PF3D7_1002700 – Uncharacterized protein in Plasmodium falciparum

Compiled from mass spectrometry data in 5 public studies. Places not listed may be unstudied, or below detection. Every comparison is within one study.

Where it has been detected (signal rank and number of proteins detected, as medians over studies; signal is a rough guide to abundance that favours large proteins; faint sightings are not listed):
asexual blood stage (Plasmodium falciparum with Homo sapiens) — #1600 of 5900 (1 study)
cultured cells — #1400 of 3800 (2 studies, 1100 to 1600)
stage V gametocytes — #1300 of 2300 (1 study)
gametocytes — #2400 of 4300 (1 study)

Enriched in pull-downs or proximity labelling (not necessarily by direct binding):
PfSAMS-GFP-BirA pull-down vs wild-type NF54 control pull-down, in streptavidin pull-downs from schizont-stage Plasmodium falciparum NF54 parasites cultured in human erythrocytes: quantified only in PfSAMS BioID (n=3)